Homo sapiens LRRC8A (Volume-regulated anion channel subunit LRRC8A) [Q8IWT6] (entries 1 to 274 of 548)

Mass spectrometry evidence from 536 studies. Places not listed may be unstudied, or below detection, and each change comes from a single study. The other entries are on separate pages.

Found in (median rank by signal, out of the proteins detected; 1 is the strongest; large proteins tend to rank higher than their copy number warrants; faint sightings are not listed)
- tumor pericytes [rank 570 of 5600 (1 study)]
- Ramos cells [rank 810 of 5700 (2 studies, 710 to 920)]
- TIG-3 cells [rank 990 of 6700 (1 study)]
- N/TERT-1 keratinocytes [rank 1100 of 6900 (1 study)]
- umbilical vein endothelial cells [rank 1100 of 5900 (3 studies, 590 to 2400)]
- endothelial cells [rank 940 of 4300 (1 study)]
- prefrontal cortex [rank 1500 of 8500 (1 study)]
- glioma stem cells [rank 1400 of 7000 (3 studies, 930 to 3900)]
- SaOS-2 cells [rank 1600 of 7000 (1 study)]
- SU.86.86 cells [rank 1700 of 7900 (1 study)]
- VM-Cub-1 cells [rank 980 of 2400 (1 study)]
- ARPE-19 cells [rank 1700 of 6600 (2 studies, 1300 to 2100)]
- D283 Med cells [rank 2000 of 9600 (1 study)]
- glioblastoma stem cells [rank 1000 of 2500 (1 study)]
- low-grade serous ovarian cancer cells [rank 1200 of 3400 (1 study)]
- lung microvascular endothelial cells [rank 1500 of 4600 (1 study)]
- PSN1 cells [rank 2100 of 8900 (1 study)]
- proximal tubular epithelial cells [rank 1800 of 6400 (1 study)]
- MRC-5 cells (Homo sapiens with Simian adenovirus Y25 with Severe acute respiratory syndrome coronavirus 2) [rank 1700 of 5900 (1 study)]
- HT-1080 cells [rank 2100 of 8500 (2 studies, 2000 to 2100)]
- blood outgrowth endothelial cells [rank 2100 of 8300 (1 study)]
- white matter [rank 1600 of 5200 (2 studies, 860 to 2400)]
- kidney endothelial cells [rank 2200 of 8500 (1 study)]
- bronchial epithelial cells (Homo sapiens with Severe acute respiratory syndrome coronavirus 2) [rank 1700 of 5400 (1 study)]
- bile duct [rank 1600 of 4600 (1 study)]
- temporal cortex [rank 1700 of 4800 (2 studies)]
- brain microvascular endothelial cells [rank 1700 of 4900 (5 studies, 1500 to 2100)]
- bronchial epithelial cells (Homo sapiens with Severe acute respiratory syndrome-related coronavirus) [rank 1800 of 5400 (1 study)]
- SCC-25 cells [rank 1400 of 3300 (1 study)]
- cardiac endothelial cells [rank 2200 of 8400 (1 study)]
- lung endothelial cells [rank 2300 of 8500 (1 study)]
- articular chondrocytes [rank 2100 of 7200 (1 study)]
- cervical squamous cell carcinoma cells [rank 2000 of 6300 (1 study)]
- aortic endothelial cells [rank 1900 of 6100 (2 studies, 1600 to 2300)]
- organotypic epidermis [rank 2000 of 6700 (1 study)]
- brain endothelial cells [rank 2300 of 8500 (1 study)]
- liver sinusoidal endothelial cells [rank 2100 of 6800 (1 study)]
- MRC-5 cells [rank 2000 of 5900 (1 study)]
- A673 cells [rank 2000 of 6300 (1 study)]
- iPSC-derived endothelial cells [rank 2100 of 6700 (1 study)]
- iPSC-derived astrocytes (Homo sapiens with JC polyomavirus) [rank 2300 of 7600 (1 study)]
- Ewing sarcoma cells [rank 2300 of 7300 (1 study)]
- aortic smooth muscle cells [rank 1900 of 5300 (1 study)]
- 1BR3-hTERT cells [rank 2300 of 7400 (1 study)]
- substantia nigra [rank 1900 of 5000 (2 studies, 1400 to 2400)]
- bronchial epithelial cells [rank 2000 of 5500 (1 study)]
- HPAC cells [rank 2200 of 6100 (1 study)]
- premotor cortex [rank 1700 of 3700 (1 study)]
- Hs 766T cells [rank 1400 of 2700 (1 study)]
- liver endothelial cells [rank 2600 of 8400 (1 study)]
- NCI-H660 cells [rank 2700 of 9500 (1 study)]
- fibroblasts (Homo sapiens with Human betaherpesvirus 5) [rank 2300 of 6900 (1 study)]
- brain [rank 2000 of 5100 (3 studies, 1900 to 2200)]
- skeletal muscle fibers [rank 1400 of 2400 (1 study)]
- cerebral cortex [rank 2100 of 5500 (4 studies, 1600 to 2700)]
- blood platelets [rank 1800 of 4100 (1 study)]
- cerebellum [rank 1700 of 3500 (4 studies, 1600 to 2100)]
- parietal cortex [rank 1800 of 3700 (1 study)]
- bladder cancer cell lines [rank 2000 of 4900 (1 study)]
- occipital cortex [rank 1800 of 3800 (1 study)]
- NCI-H1568 cells [rank 2500 of 7200 (1 study)]
- perirhinal cortex [rank 2100 of 4900 (1 study)]
- cultured breast cell line [rank 2500 of 6900 (1 study)]
- urothelial cells [rank 2600 of 7500 (1 study)]
- granulosa cells [rank 2000 of 4600 (3 studies, 1900 to 2900)]
- COR-L24 cells [rank 2700 of 8500 (1 study)]
- urothelial cells (Homo sapiens with BK polyomavirus) [rank 2600 of 7500 (1 study)]
- hTERT RPE-1 cells [rank 2500 of 7100 (3 studies, 2500 to 3200)]
- hepatic stellate cells [rank 2400 of 6400 (1 study)]
- HUVEC [rank 2400 of 6500 (5 studies, 1600 to 3500)]
- pancreatic cancer cells [rank 2500 of 7000 (2 studies, 2100 to 2900)]
- limbal epithelial stem cells [rank 1900 of 4100 (1 study)]
- H4 cells [rank 2200 of 5100 (1 study)]
- LPS141 cells [rank 2500 of 6600 (1 study)]
- THP-1 macrophages (Homo sapiens with Vaccinia virus) [rank 2600 of 7200 (1 study)]
- kidney tubular epithelial cells [rank 3000 of 9200 (1 study)]
- HCCLM3 cells [rank 2400 of 5800 (1 study)]
- coronary artery endothelial cells [rank 2200 of 4800 (1 study)]
- endothelial colony forming cells [rank 2800 of 8300 (1 study)]
- placenta barrier model [rank 2600 of 7000 (1 study)]
- LM2 cells [rank 2700 of 7400 (1 study)]
- HaCaT cells [rank 2400 of 5800 (5 studies, 1300 to 3800)]
- cholangiocytes [rank 2700 of 7500 (1 study)]
- 1321N1 cells [rank 3300 of 11000 (1 study)]
- EA.hy926 cells [rank 2800 of 7900 (2 studies, 1900 to 3700)]
- ReN-derived astrocytes [rank 1500 of 2300 (1 study)]
- HBLAK cells [rank 1600 of 2400 (1 study)]
- motor cortex [rank 1700 of 3000 (1 study)]
- craniopharyngioma [rank 1900 of 3600 (1 study)]
- dermal lymphatic endothelial cells [rank 2200 of 4600 (1 study)]
- CA1 region of hippocampus [rank 2300 of 5300 (1 study)]
- induced hepatocytes [rank 2500 of 5900 (1 study)]
- hippocampal graft (Homo sapiens with Mus musculus) [rank 2800 of 7600 (1 study)]
- HMy2.C1R cells [rank 2800 of 7700 (1 study)]
- KYSE-270 cells [rank 2900 of 8300 (1 study)]
- iPSC-derived astrocytes [rank 2700 of 6800 (4 studies, 1500 to 3400)]
- PC-3 cells [rank 2700 of 6900 (7 studies, 2300 to 4700)]
- Huh7 cells (Homo sapiens with MERS coronavirus) [rank 2700 of 6900 (1 study)]
- prostate cancer cells [rank 3000 of 8400 (2 studies, 2000 to 4000)]
- CuFi-5 cells [rank 2000 of 3700 (1 study)]
- iPSC-derived neural cells [rank 3000 of 8300 (1 study)]
- iPSC-derived neurons [rank 2700 of 6900 (5 studies, 1800 to 4200)]
- RD cells [rank 2900 of 7700 (2 studies, 2800 to 3000)]
- olfactory bulb [rank 1900 of 3300 (1 study)]
- fibroblasts [rank 2800 of 7300 (3 studies, 2500 to 3200)]
- LS180 cells [rank 3500 of 11000 (1 study)]
- hippocampus [rank 2300 of 4800 (3 studies, 1900 to 3100)]
- astrocytes [rank 2300 of 4800 (2 studies, 2100 to 2600)]
- entorhinal cortex [rank 2300 of 4800 (1 study)]
- OKF6/TERT1 cells [rank 2200 of 4100 (1 study)]
- Flp-In T-REx 293 cells [rank 3100 of 8300 (1 study)]
- astrocytes (Homo sapiens with Severe acute respiratory syndrome coronavirus 2) [rank 2600 of 5600 (1 study)]
- astrocytes (Homo sapiens with Human immunodeficiency virus 1 with Severe acute respiratory syndrome coronavirus 2) [rank 2600 of 5600 (1 study)]
- Hs 578T cells [rank 2600 of 5800 (1 study)]
- keratinocytes [rank 2200 of 4200 (5 studies, 1600 to 2700)]
- MEL202 R625G-DEG cells [rank 3100 of 7900 (1 study)]
- CD4+ T cells [rank 3100 of 7700 (2 studies, 2000 to 4200)]
- HMC3 cells [rank 3200 of 8100 (2 studies, 2800 to 3500)]
- melanoma [rank 3000 of 7400 (2 studies, 2000 to 4000)]
- BT-549 cells [rank 3000 of 7200 (2 studies, 2800 to 3300)]
- valve interstitial cells [rank 3100 of 7600 (1 study)]
- HFF-1 cells (Homo sapiens with Human betaherpesvirus 5) [rank 2500 of 5100 (1 study)]
- PNT1A cells [rank 2600 of 5300 (1 study)]
- brainstem [rank 2300 of 4000 (1 study)]
- IMR-90 cells [rank 3100 of 7500 (1 study)]
- MDA-MB-231 cells [rank 2800 of 6200 (17 studies, middle half 2400 to 3100)]
- urothelial tumoroids [rank 2200 of 3800 (1 study)]
- ovarian clear cell carcinoma cells [rank 2800 of 6100 (1 study)]
- KM12 cells [rank 2700 of 5500 (2 studies, 2600 to 2700)]
- U251 cells [rank 2700 of 5400 (3 studies, 2200 to 4900)]
- HBEC3-KT cells [rank 2500 of 4600 (1 study)]
- OECM-1 cells [rank 3000 of 6700 (1 study)]
- urothelial tumor cells [rank 2200 of 3700 (1 study)]
- retinal pigment epithelium [rank 3100 of 7100 (1 study)]
- EGI-1 cells [rank 2800 of 5800 (1 study)]
- Huh7 cells (Homo sapiens with SARS coronavirus) [rank 2900 of 6500 (1 study)]
- temporal artery [rank 2400 of 4200 (1 study)]
- iPSC-derived macrophages [rank 3500 of 9100 (1 study)]
- bone marrow mesenchymal stem cells [rank 2700 of 5500 (2 studies, 2100 to 3300)]
- giant cell tumor of bone cells [rank 3100 of 7000 (1 study)]
- A549 cells (Homo sapiens with Influenza A virus) [rank 3400 of 8600 (3 studies, 3400 to 5400)]
- embryonic stem cells [rank 3400 of 8100 (4 studies, 2000 to 4900)]
- induced pluripotent stem cells [rank 3300 of 7800 (12 studies, middle half 2500 to 4300)]
- ECRF24 cells [rank 2200 of 3300 (1 study)]
- medulla oblongata [rank 2000 of 2900 (1 study)]
- frontal cortex [rank 2300 of 3900 (4 studies, 1700 to 4400)]
- dermal microvascular endothelial cells [rank 3100 of 6700 (2 studies, 1400 to 4700)]
- mesenchymal stem cells [rank 3100 of 6800 (1 study)]
- NIH:OVCAR-3 cells [rank 2700 of 4900 (1 study)]
- HGEK-16 gingival keratinocytes (Homo sapiens with Aggregatibacter aphrophilus with Aggregatibacter actinomycetemcomitans) [rank 2200 of 3300 (1 study)]
- fibroblasts (Homo sapiens with Murine respirovirus) [rank 3300 of 7300 (1 study)]
- glioblastoma cells [rank 3200 of 7200 (3 studies, 2600 to 3900)]
- osteosarcoma cells [rank 3200 of 7100 (1 study)]
- GAMG cells [rank 3200 of 7000 (2 studies, 3000 to 3400)]
- lentoid bodies [rank 3600 of 8700 (1 study)]
- osteoblasts [rank 3300 of 7100 (1 study)]
- OVCAR-8 cells [rank 3000 of 6000 (1 study)]
- cultured cancer cells [rank 3500 of 8300 (1 study)]
- differentiated neural progenitor cells [rank 3000 of 5900 (1 study)]
- U-87 MG cells [rank 3500 of 7900 (2 studies, 3300 to 3700)]
- Huh7 cells (Homo sapiens with Severe acute respiratory syndrome coronavirus 2) [rank 3400 of 7600 (1 study)]
- head and neck squamous cell carcinoma tumor [rank 3700 of 9200 (1 study)]
- JHOC-5 cells [rank 3200 of 6900 (2 studies, 2800 to 3700)]
- SW480 and SW620 cells [rank 2400 of 3700 (1 study)]
- THP-1 macrophages [rank 2800 of 4900 (3 studies, 1600 to 2800)]
- HGEK-16 gingival keratinocytes (Homo sapiens with Aggregatibacter aphrophilus) [rank 2300 of 3300 (1 study)]
- mature monocyte-derived dendritic cells (Homo sapiens with human herpesvirus 1) [rank 2400 of 3800 (1 study)]
- N/TERT keratinocytes [rank 2700 of 4700 (1 study)]
- NALM-6 cells [rank 3600 of 8100 (1 study)]
- KBM-7 cells [rank 3400 of 7500 (1 study)]
- ES-2 cells [rank 2800 of 4800 (1 study)]
- DKFZ-BT40 cells [rank 3000 of 5600 (1 study)]
- occipital artery [rank 2600 of 4200 (1 study)]
- MDA-MB-231-LM2 cells [rank 3000 of 5600 (1 study)]
- NT2-D1 cells [rank 2800 of 4800 (1 study)]
- H441 cells [rank 3500 of 7700 (2 studies, 3300 to 3700)]
- SK-OV-3 cells [rank 2800 of 4900 (1 study)]
- SW1990 cells [rank 3400 of 7000 (1 study)]
- Purkinje cells [rank 2300 of 3400 (1 study)]
- HFFF2 cells (Homo sapiens with Human betaherpesvirus 5) [rank 3300 of 6800 (1 study)]
- 22Rv1 cells [rank 3100 of 6000 (5 studies, 1900 to 4600)]
- A549-ACE2 cells (Homo sapiens with Severe acute respiratory syndrome coronavirus 2) [rank 3200 of 6300 (1 study)]
- HGEK-16 gingival keratinocytes (Homo sapiens with Aggregatibacter actinomycetemcomitans) [rank 2300 of 3300 (1 study)]
- A549-ACE2 cells [rank 3200 of 6300 (1 study)]
- medulloblastoma [rank 3700 of 8200 (1 study)]
- 2-cell embryo [rank 3200 of 6100 (1 study)]
- monocyte-derived macrophages [rank 3100 of 5900 (3 studies, 1900 to 3800)]
- RPTEC/TERT1 cells [rank 2600 of 4000 (1 study)]
- HFFF-TERT fibroblasts (Homo sapiens with Vaccinia virus) [rank 3400 of 6900 (2 studies, 3200 to 3600)]
- DU145 cells [rank 3200 of 6200 (2 studies, 3200 to 3300)]
- T cells [rank 2500 of 3700 (1 study)]
- oral squamous cell carcinoma [rank 2800 of 4600 (1 study)]
- DKFZ-BT66 cells [rank 3100 of 5700 (1 study)]
- medulloblastoma tumor [rank 3700 of 8300 (1 study)]
- induced neurons [rank 3600 of 7600 (3 studies, 3300 to 4200)]
- MCF10A cells [rank 3500 of 7200 (5 studies, 2400 to 3900)]
- Calu-3 cells (Homo sapiens with Severe acute respiratory syndrome coronavirus 2) [rank 3500 of 7400 (4 studies, 2600 to 4900)]
- KURAMOCHI cells [rank 2900 of 5100 (1 study)]
- OVCAR-3 cells [rank 3800 of 8700 (2 studies, 3600 to 4100)]
- iPSC-derived neuronal cells [rank 3600 of 7600 (1 study)]
- NB1 cells [rank 3800 of 8300 (2 studies, 2800 to 4800)]
- MIA PaCa-2 cells [rank 3500 of 7000 (3 studies, 3000 to 3900)]
- gastric cancer cell lines [rank 3600 of 7500 (1 study)]
- pheochromocytoma cells [rank 2500 of 3600 (1 study)]
- BE(2)-C cells [rank 3100 of 5400 (2 studies, 2100 to 4000)]
- IGROV1 cells [rank 3000 of 5200 (1 study)]
- T24 cells [rank 3700 of 7700 (2 studies, 3500 to 3900)]
- iPSC-derived cardiomyocytes [rank 4400 of 11000 (1 study)]
- colorectal tumor [rank 3800 of 8000 (2 studies, 840 to 6700)]
- HL-60 cells [rank 3100 of 5600 (2 studies, 3100 to 3200)]
- U2OS cells [rank 3500 of 7000 (10 studies, middle half 3300 to 3800)]
- germinal vesicle oocytes [rank 3300 of 6000 (1 study)]
- LM3 cells [rank 3100 of 5300 (1 study)]
- renal proximal tubular epithelial cells [rank 3700 of 7500 (1 study)]
- Huh7 cells [rank 3700 of 7500 (8 studies, middle half 3300 to 4400)]
- A549 cells (Homo sapiens with Human adenovirus C serotype 5) [rank 3200 of 5600 (1 study)]
- BT-474 cells [rank 3800 of 7700 (2 studies, 3300 to 4200)]
- HFFF-TERT fibroblasts [rank 3600 of 6900 (2 studies, 3300 to 3800)]
- kidney [rank 3400 of 6400 (1 study)]
- K562 cells [rank 3800 of 7700 (8 studies, middle half 3100 to 4300)]
- dentate gyrus [rank 3000 of 4900 (1 study)]
- SK-MEL-28 cells [rank 4500 of 11000 (1 study)]
- renal proximal tubular epithelial cells (Homo sapiens with BK polyomavirus) [rank 3800 of 7500 (1 study)]
- T47D cells [rank 3500 of 6200 (2 studies, 3400 to 3500)]
- 293T cells [rank 3800 of 7600 (1 study)]
- HFF-1 cells [rank 3700 of 7200 (2 studies, 3000 to 4400)]
- MDA-MB-468 cells [rank 3600 of 6700 (3 studies, 3100 to 4000)]
- neural stem cells [rank 4000 of 8400 (2 studies, 4000 to 4100)]
- coronary artery smooth muscle cells [rank 2800 of 4000 (1 study)]
- SK-MEL-147 cells [rank 4000 of 8000 (1 study)]
- OV231 cells [rank 3800 of 7200 (1 study)]
- 293T cells (Homo sapiens with Severe acute respiratory syndrome coronavirus 2) [rank 3900 of 7600 (1 study)]
- T-REx-293 cells [rank 4200 of 8900 (1 study)]
- Caco-2 cells [rank 3800 of 7400 (1 study)]
- iPSC-derived cortical neurons [rank 3300 of 5500 (2 studies, 2600 to 4000)]
- BJ-5ta cells [rank 3600 of 6400 (1 study)]
- Caco-2 cells (Homo sapiens with Severe acute respiratory syndrome coronavirus 2) [rank 3900 of 7400 (1 study)]
- RKO cells [rank 3800 of 7000 (5 studies, 3000 to 4500)]
- colorectal cancer organoids [rank 3600 of 6400 (1 study)]
- A549 cells (Homo sapiens with Influenza B virus) [rank 3300 of 5300 (1 study)]
- HEK293 cells [rank 4000 of 7700 (17 studies, middle half 3300 to 4200)]
- HepG2 cells [rank 4000 of 7800 (9 studies, middle half 2800 to 4300)]
- SNU-C5 cells (Homo sapiens with Escherichia coli) [rank 4300 of 9100 (1 study)]
- A375 cells [rank 3800 of 7100 (6 studies, 2400 to 5100)]
- HLE-B3 cells [rank 3100 of 4600 (1 study)]
- SK-N-BE(2) cells (Homo sapiens with Human alphaherpesvirus 3) [rank 3400 of 5600 (1 study)]
- Calu-3 cells [rank 4000 of 7400 (2 studies, 3100 to 4800)]
- OCI-Ly1 cells [rank 4100 of 7900 (1 study)]
- HEK293T cells [rank 4000 of 7400 (13 studies, middle half 3600 to 4600)]
- NCI-H2030 cells [rank 3700 of 6200 (1 study)]
- SNU-C5 cells [rank 4100 of 8000 (1 study)]
- HFFF-TERT fibroblasts (Homo sapiens with Human betaherpesvirus 5) [rank 3700 of 6200 (1 study)]
- HCT116 cells [rank 4000 of 7300 (12 studies, middle half 3800 to 4400)]
- MCF-7 cells [rank 4000 of 7300 (12 studies, middle half 3500 to 4600)]
- HT-29 cells [rank 4500 of 9100 (3 studies, 3100 to 5500)]
- mesangial cells [rank 3900 of 6800 (1 study)]
- pericytes [rank 3800 of 6500 (1 study)]
- LX-2 cells [rank 4000 of 7300 (2 studies, 3400 to 4600)]
- BT-20 cells [rank 4200 of 8100 (1 study)]
- SKOV3-IP1 cells [rank 3700 of 6300 (1 study)]
- KM12SM cells [rank 3900 of 6700 (1 study)]
- A549 cells [rank 4000 of 7200 (15 studies, middle half 3800 to 4400)]
- foreskin fibroblasts [rank 4000 of 7200 (1 study)]
- LNCaP cells [rank 4200 of 7600 (2 studies, 4000 to 4300)]
- SUM159PT cells [rank 3600 of 5600 (1 study)]
- skin tumor [rank 3900 of 6500 (1 study)]
- SW480 cells [rank 4200 of 7400 (6 studies, 3100 to 4400)]
- CD8+ CAR-T cells [rank 3900 of 6400 (1 study)]
- cardiac organoids [rank 3900 of 6600 (1 study)]
- skin fibroblasts [rank 4200 of 7300 (2 studies, 2600 to 5800)]
- skin organoid epidermis [rank 4100 of 7100 (1 study)]
- kidney tubulointerstitium [rank 4000 of 6800 (1 study)]
- SK-N-BE(2) cells [rank 4000 of 6600 (2 studies, 3300 to 4700)]
- SW620 cells [rank 4000 of 6800 (3 studies, 3800 to 4600)]